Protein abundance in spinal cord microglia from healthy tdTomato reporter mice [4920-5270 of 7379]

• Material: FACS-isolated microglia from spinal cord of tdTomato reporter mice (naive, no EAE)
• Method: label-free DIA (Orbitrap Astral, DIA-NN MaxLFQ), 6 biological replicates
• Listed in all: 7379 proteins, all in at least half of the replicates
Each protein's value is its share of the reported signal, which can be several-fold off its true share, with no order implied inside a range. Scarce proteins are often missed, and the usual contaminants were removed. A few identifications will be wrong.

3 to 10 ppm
symbol	protein
Abhd11	sn-1-specific diacylglycerol lipase ABHD11
Abitram	Protein Abitram
Abl1	Tyrosine-protein kinase ABL1
Acan	Aggrecan core protein
Acd	Adrenocortical dysplasia protein
Actr5	Actin-related protein 5
Adam15	Disintegrin and metalloproteinase domain-containing protein 15
Adgrg1	Adhesion G-protein coupled receptor G1
Aff1	AF4/FMR2 family member 1
Agpat4	1-acyl-sn-glycerol-3-phosphate acyltransferase delta
Alg12	Dol-P-Man:Man(7)GlcNAc(2)-PP-Dol alpha-1,6-mannosyltransferase
Alg3	Dol-P-Man:Man(5)GlcNAc(2)-PP-Dol alpha-1,3-mannosyltransferase
Ap5b1	AP-5 complex subunit beta-1
Aph1a	Gamma-secretase subunit APH-1A
Arid4b	AT-rich interactive domain-containing protein 4B
Atp13a2	Polyamine-transporting ATPase 13A2
Atxn2	Ataxin-2
B3galt5	Beta-1,3-galactosyltransferase 5
B4galt7	Beta-1,4-galactosyltransferase 7
Bco2	Carotenoid-cleaving dioxygenase, mitochondrial
Brms1	Breast cancer metastasis-suppressor 1 homolog
C2cd5	C2 domain-containing protein 5
Calhm2	Calcium homeostasis modulator protein 2
Camsap2	Calmodulin-regulated spectrin-associated protein 2
Cand2	Cullin-associated NEDD8-dissociated protein 2
Carnmt1	Carnosine N-methyltransferase
Cars2	Probable cysteine--tRNA ligase, mitochondrial
Casp7	Caspase-7
Castor2	Cytosolic arginine sensor for mTORC1 subunit 2
Cavin1	Caveolae-associated protein 1
Cc2d1a	Coiled-coil and C2 domain-containing protein 1A
Ccdc12	Coiled-coil domain-containing protein 12
Ccdc134	Coiled-coil domain-containing protein 134
Ccndbp1	Cyclin-D1-binding protein 1
Ccs	Copper chaperone for superoxide dismutase
Cd14	Monocyte differentiation antigen CD14
Cdk10	Cyclin-dependent kinase 10
Cdk12	Cyclin-dependent kinase 12
Cdk17	Cyclin-dependent kinase 17
Cdk5rap2	CDK5 regulatory subunit-associated protein 2
Chdh	Choline dehydrogenase, mitochondrial
Chsy1	Chondroitin sulfate synthase 1
Ciao2a	Cytosolic iron-sulfur assembly component 2A
Ciapin1	Anamorsin
Clcn5	H(+)/Cl(-) exchange transporter 5
Cmss1	Protein CMSS1
Cnbp	CCHC-type zinc finger nucleic acid binding protein
Cnot6l	CCR4-NOT transcription complex subunit 6-like
Cnot8	CCR4-NOT transcription complex subunit 8
Cntnap1	Contactin-associated protein 1
Cop1	E3 ubiquitin-protein ligase COP1
Coq8b	Atypical kinase COQ8B, mitochondrial
Cpe	Carboxypeptidase E
Cpped1	Serine/threonine-protein phosphatase CPPED1
Cstf2t	Cleavage stimulation factor subunit 2 tau variant
Ctu2	Cytoplasmic tRNA 2-thiolation protein 2
Cyb561a3	Lysosomal membrane ascorbate-dependent ferrireductase CYB561A3
Cyb5r4	Cytochrome b5 reductase 4
Cyld	Ubiquitin carboxyl-terminal hydrolase CYLD
Cyp4f14	Leukotriene-B4 omega-hydroxylase 3
Dcaf11	DDB1- and CUL4-associated factor 11
Dctn6	Dynactin subunit 6
Decr2	Peroxisomal 2,4-dienoyl-CoA reductase [(3E)-enoyl-CoA-producing]
Dennd1c	DENN domain-containing protein 1C
Det1	DET1 homolog
Dhrsx	Polyprenol dehydrogenase
Diablo	Diablo IAP-binding mitochondrial protein
Dip2a	Disco-interacting protein 2 homolog A
Dlg1	Disks large homolog 1
Dlgap4	Disks large-associated protein 4
Dnaaf10	Dynein axonemal assembly factor 10
Dnajb14	DnaJ homolog subfamily B member 14
Dock5	Dedicator of cytokinesis protein 5
Dph5	Diphthine methyl ester synthase
Dpysl3	Dihydropyrimidinase-related protein 3
Dynlrb1	Dynein light chain roadblock-type 1
Edem2	ER degradation-enhancing alpha-mannosidase-like protein 2
Eef1akmt2	EEF1A lysine methyltransferase 2
Eif4ebp1	Eukaryotic translation initiation factor 4E-binding protein 1
Ell	RNA polymerase II elongation factor ELL
Entpd5	Ectonucleoside triphosphate diphosphohydrolase 5
Epha2	Ephrin type-A receptor 2
Ero1b	ERO1-like protein beta
Esrra	Steroid hormone receptor ERR1
Etv6	Transcription factor ETV6
Evi2b	Protein EVI2B
F10	Coagulation factor X
Fabp3	Fatty acid-binding protein, heart
Fadd	FAS-associated death domain protein
Fam210a	Protein FAM210A
Fars2	Phenylalanine--tRNA ligase, mitochondrial
Fbxl17	F-box/LRR-repeat protein 17
Fbxo45	F-box/SPRY domain-containing protein 1
Fcf1	rRNA-processing protein FCF1 homolog
Fhip2a	FHF complex subunit HOOK interacting protein 2A
Fkbp9	Peptidyl-prolyl cis-trans isomerase FKBP9
Fntb	Protein farnesyltransferase subunit beta
Folh1	Glutamate carboxypeptidase 2
Fry	Protein furry homolog
Gabpb1	GA-binding protein subunit beta-1
Gadd45gip1	Large ribosomal subunit protein mL64
Gatad2a	Transcriptional repressor p66 alpha
Gatad2b	Transcriptional repressor p66-beta
Gba2	Non-lysosomal glucosylceramidase
Gcfc2	Intron Large complex component GCFC2
Get1	Guided entry of tail-anchored proteins factor 1
Gga2	ADP-ribosylation factor-binding protein GGA2
Gid8	Glucose-induced degradation protein 8 homolog
Glmn	Glomulin
Gngt2	Guanine nucleotide-binding protein G(I)/G(S)/G(O) subunit gamma-T2
Gpatch11	G patch domain-containing protein 11
Gpkow	G-patch domain and KOW motifs-containing protein
Gpr108	Protein GPR108
Gpr155	Lysosomal cholesterol signaling protein
Gpr89	Golgi pH regulator
Gsta4	Glutathione S-transferase A4
Gtf2h1	General transcription factor IIH subunit 1
Gtf2h4	General transcription factor IIH subunit 4
Gtpbp2	GTP-binding protein 2
Guk1	Guanylate kinase
H2-Q7	H-2 class I histocompatibility antigen, Q7 alpha chain
Hal	Histidine ammonia-lyase
Hdac5	Histone deacetylase 5
Hdhd5	Haloacid dehalogenase-like hydrolase domain-containing 5
Hfe	Hereditary hemochromatosis protein homolog
Hint3	Adenosine 5'-monophosphoramidase HINT3
Hmgcs1	Hydroxymethylglutaryl-CoA synthase, cytoplasmic
Hps5	BLOC-2 complex member HPS5
Hps6	BLOC-2 complex member HPS6
Hspa12a	Heat shock 70 kDa protein 12A
Hspbap1	HSPB1-associated protein 1
Ibtk	Inhibitor of Bruton tyrosine kinase
Icmt	Protein-S-isoprenylcysteine O-methyltransferase
Ifnar2	Interferon alpha/beta receptor 2
Il18	Interleukin-18
Il6st	Interleukin-6 receptor subunit beta
Iqsec2	IQ motif and SEC7 domain-containing protein 2
Irf2	Interferon regulatory factor 2
Irf2bp2	Interferon regulatory factor 2-binding protein 2
Irf9	Interferon regulatory factor 9
Isca2	Iron-sulfur cluster assembly 2 homolog, mitochondrial
Itsn1	Intersectin-1
Jade2	E3 ubiquitin-protein ligase Jade-2
Jak3	Tyrosine-protein kinase JAK3
Jam3	Junctional adhesion molecule C
Jpt1	Jupiter microtubule associated homolog 1
Kank3	KN motif and ankyrin repeat domain-containing protein 3
Kat6a	Histone acetyltransferase KAT6A
Kbtbd2	Kelch repeat and BTB domain-containing protein 2
Kcnj10	ATP-sensitive inward rectifier potassium channel 10
Kdm4a	Lysine-specific demethylase 4A
Keap1	Kelch-like ECH-associated protein 1
Kif16b	Kinesin-like protein KIF16B
Klhl36	Kelch-like protein 36
Klhl6	Kelch-like protein 6
Klhl9	Kelch-like protein 9
Kmt2b	Histone-lysine N-methyltransferase 2B
Lamb2	Laminin subunit beta-2
Large1	Xylosyl- and glucuronyltransferase LARGE1
Larp4b	La-related protein 4B
Llgl1	Lethal(2) giant larvae protein homolog 1
Lrrc8a	Volume-regulated anion channel subunit LRRC8A
Lztfl1	Leucine zipper transcription factor-like protein 1
Maf1	Repressor of RNA polymerase III transcription MAF1 homolog
Mafb	Transcription factor MafB
Map3k20	Mitogen-activated protein kinase kinase kinase 20
Map3k7	Mitogen-activated protein kinase kinase kinase 7
Mdc1	Mediator of DNA damage checkpoint protein 1
Meak7	MTOR-associated protein MEAK7
Med18	Mediator of RNA polymerase II transcription subunit 18
Mettl21A	Protein N-lysine methyltransferase METTL21A
Mfsd1	Lysosomal dipeptide transporter MFSD1
Mgat4b	Alpha-1,3-mannosyl-glycoprotein 4-beta-N-acetylglucosaminyltransferase B
Mgme1	Mitochondrial genome maintenance exonuclease 1
Mgmt	Methylated-DNA--protein-cysteine methyltransferase
Micu1	Calcium uptake protein 1, mitochondrial
Micu2	Calcium uptake protein 2, mitochondrial
Mlkl	Mixed lineage kinase domain-like protein
Mocs2	Molybdopterin synthase catalytic subunit
Mog	Myelin-oligodendrocyte glycoprotein
Mpg	DNA-3-methyladenine glycosylase
Mpo	Myeloperoxidase
Mrfap1	MORF4 family-associated protein 1
Mrpl1	Large ribosomal subunit protein uL1m
Mrpl12	Large ribosomal subunit protein bL12m
Mrps23	Small ribosomal subunit protein mS23
Mrps25	Small ribosomal subunit protein mS25
Mrps35	Small ribosomal subunit protein mS35
Mrrf	Ribosome-recycling factor, mitochondrial
Mtmr14	Phosphatidylinositol-3,5-bisphosphate 3-phosphatase MTMR14
Mul1	Mitochondrial ubiquitin ligase activator of NFKB 1
Myh11	Myosin-11
Nanp	N-acylneuraminate-9-phosphatase
Nbea	Neurobeachin
Ncapd2	Condensin complex subunit 1
Ncoa2	Nuclear receptor coactivator 2
Ncor2	Nuclear receptor corepressor 2
Ndufaf7	Protein arginine methyltransferase NDUFAF7, mitochondrial
Nes	Nestin
Nfyb	Nuclear transcription factor Y subunit beta
Nid1	Nidogen-1
Nmes1	Normal mucosa of esophagus-specific gene 1 protein
Nmt2	Glycylpeptide N-tetradecanoyltransferase 2
Nol8	Nucleolar protein 8
Nqo2	Ribosyldihydronicotinamide dehydrogenase [quinone]
Nsmaf	Protein FAN
Nudt18	8-oxo-dGDP phosphatase NUDT18
Nxt1	NTF2-related export protein 1
Ogfrl1	Opioid growth factor receptor-like protein 1
Osbpl3	Oxysterol-binding protein-related protein 3
Otud6b	Deubiquitinase OTUD6B
Otud7b	OTU domain-containing protein 7B
Pacsin1	Protein kinase C and casein kinase substrate in neurons protein 1
Parp4	Protein mono-ADP-ribosyltransferase PARP4
Pde2a	cGMP-dependent 3',5'-cyclic phosphodiesterase
Pdgfa	Platelet-derived growth factor subunit A
Pfdn6	Prefoldin subunit 6
Pfkfb4	6-phosphofructo-2-kinase/fructose-2,6-bisphosphatase 4
Phf23	PHD finger protein 23
Phka2	Phosphorylase b kinase regulatory subunit alpha, liver isoform
Phospho2	Pyridoxal phosphate phosphatase PHOSPHO2
Pi4kb	Phosphatidylinositol 4-kinase beta
Pik3ca	Phosphatidylinositol 4,5-bisphosphate 3-kinase catalytic subunit alpha isoform
Pikfyve	1-phosphatidylinositol 3-phosphate 5-kinase
Pin1	Peptidyl-prolyl cis-trans isomerase NIMA-interacting 1
Plin2	Perilipin-2
Polb	DNA polymerase beta
Pole3	DNA polymerase epsilon subunit 3
Polr1e	DNA-directed RNA polymerase I subunit RPA49
Polr3e	DNA-directed RNA polymerase III subunit RPC5
Polr3f	DNA-directed RNA polymerase III subunit RPC6
Ppil3	Peptidyl-prolyl cis-trans isomerase-like 3
Ppp4r3b	Serine/threonine-protein phosphatase 4 regulatory subunit 3B
Prdm10	PR domain zinc finger protein 10
Prim2	DNA primase large subunit
Prkar2b	cAMP-dependent protein kinase type II-beta regulatory subunit
Prkd3	Serine/threonine-protein kinase D3
Prkx	cAMP-dependent protein kinase catalytic subunit PRKX
Psme4	Proteasome activator complex subunit 4
Ptcd1	Pentatricopeptide repeat-containing protein 1, mitochondrial
Ptcd2	Pentatricopeptide repeat-containing protein 2, mitochondrial
Ptgfrn	Prostaglandin F2 receptor negative regulator
Pus7l	Pseudouridylate synthase PUS7L
Pxn	Paxillin
Q8R3C1	Uncharacterized protein C2orf42 homolog
Qtrt1	Queuine tRNA-ribosyltransferase catalytic subunit 1
Rab34	Ras-related protein Rab-34
Rabep1	Rab GTPase-binding effector protein 1
Rabl3	Rab-like protein 3
Rad23a	UV excision repair protein RAD23 homolog A
Rad9a	Cell cycle checkpoint control protein RAD9A
Rap1gap2	Rap1 GTPase-activating protein 2
Rapgef2	Rap guanine nucleotide exchange factor 2
Rassf4	Ras association domain-containing protein 4
Relb	Transcription factor RelB
Rft1	Man(5)GlcNAc(2)-PP-dolichol translocation protein RFT1
Rida	2-iminobutanoate/2-iminopropanoate deaminase
Rmp24	UPF0711 protein C18orf21 homolog
Rpa3	Replication protein A 14 kDa subunit
Rpe	Ribulose-phosphate 3-epimerase
S100a9	Protein S100-A9
Sec14l1	SEC14-like protein 1
Setd1b	Histone-lysine N-methyltransferase SETD1B
Setdb2	Histone-lysine N-methyltransferase SETDB2
Sez6l2	Seizure 6-like protein 2
Sh2b1	SH2B adapter protein 1
Sh3bp2	SH3 domain-binding protein 2
Sla	Src-like-adapter
Slamf6	SLAM family member 6
Slc12a4	Solute carrier family 12 member 4
Slc17a6	Vesicular glutamate transporter 2
Slc22a4	Solute carrier family 22 member 4
Slc25a19	Mitochondrial thiamine pyrophosphate carrier
Slc25a28	Mitoferrin-2
Slc25a46	Mitochondrial outer membrane protein SLC25A46
Slc30a3	Probable proton-coupled zinc antiporter SLC30A3
Slc30a6	Zinc transporter 6
Slc35c2	Solute carrier family 35 member C2
Slc36a1	Proton-coupled amino acid transporter 1
Slc39a11	Zinc transporter ZIP11
Slc43a2	Large neutral amino acids transporter small subunit 4
Slc4a7	Sodium bicarbonate cotransporter 3
Slc7a10	Asc-type amino acid transporter 1
Slc7a6os	Probable RNA polymerase II nuclear localization protein SLC7A6OS
Slc7a7	Y+L amino acid transporter 1
Smad1	Mothers against decapentaplegic homolog 1
Smg7	Nonsense-mediated mRNA decay factor SMG7
Snca	Alpha-synuclein
Sncg	Gamma-synuclein
Snx10	Sorting nexin-10
Snx15	Sorting nexin-15
Spin1	Spindlin-1
Sptb	Spectrin beta chain, erythrocytic
Sqstm1	Sequestosome-1
Srpk2	SRSF protein kinase 2
Stab1	Stabilin-1
Stam	Signal transducing adapter molecule 1
Stk26	Serine/threonine-protein kinase 26
Taf6l	TAF6-like RNA polymerase II p300/CBP-associated factor-associated factor 65 kDa subunit 6L
Tagln3	Transgelin-3
Tarbp1	tRNA (guanosine(18)-2'-O)-methyltransferase TARBP1
Tbc1d20	TBC1 domain family member 20
Tbc1d7	TBC1 domain family member 7
Tbc1d8b	TBC1 domain family member 8B
Tbc1d9	TBC1 domain family member 9
Tcp11l1	T-complex protein 11-like protein 1
Tefm	Transcription elongation factor, mitochondrial
Tent4b	Terminal nucleotidyltransferase 4B
Thtpa	Thiamine-triphosphatase
Tmem100	Transmembrane protein 100
Tmem131	Transmembrane protein 131
Tmem143	Transmembrane protein 143
Tmem186	Transmembrane protein 186
Tmem41a	Transmembrane protein 41A
Tmem70	Transmembrane protein 70, mitochondrial
Tnfrsf1b	Tumor necrosis factor receptor superfamily member 1B
Traf5	TNF receptor-associated factor 5
Trim30a	Tripartite motif-containing protein 30A
Triobp	TRIO and F-actin-binding protein
Trit1	tRNA dimethylallyltransferase
Trmt10c	tRNA methyltransferase 10 homolog C
Ttc4	Tetratricopeptide repeat protein 4
Ttyh1	Protein tweety homolog 1
Tubgcp5	Gamma-tubulin complex component 5
Tvp23b	Golgi apparatus membrane protein TVP23 homolog B
Txndc9	Thioredoxin domain-containing protein 9
Txnl4a	Thioredoxin-like protein 4A
U2af1l4	Splicing factor U2AF 26 kDa subunit
Ube2g1	Ubiquitin-conjugating enzyme E2 G1
Ube3b	Ubiquitin-protein ligase E3B
Uprt	Uracil phosphoribosyltransferase homolog
Utp14a	U3 small nucleolar RNA-associated protein 14 homolog A
Vamp5	Vesicle-associated membrane protein 5
Vash1	Tubulinyl-Tyr carboxypeptidase 1
Vps4a	Vacuolar protein sorting-associated protein 4A
Washc1	WASH complex subunit 1
Wbp4	WW domain-binding protein 4
Wdr76	WD repeat-containing protein 76
Xpnpep3	Xaa-Pro aminopeptidase 3
Xxylt1	Xyloside xylosyltransferase 1
Zbtb20	Zinc finger and BTB domain-containing protein 20
Zcrb1	Zinc finger CCHC-type and RNA-binding motif-containing protein 1
Zdhhc3	Palmitoyltransferase ZDHHC3
Zfyve1	Zinc finger FYVE domain-containing protein 1
Zfyve21	Zinc finger FYVE domain-containing protein 21
Zmym3	Zinc finger MYM-type protein 3
Znf106	Zinc finger protein 106
Znf148	Zinc finger protein 148
Znf598	E3 ubiquitin-protein ligase ZNF598
Znf655	Zinc finger protein 655
Znf691	Zinc finger protein 691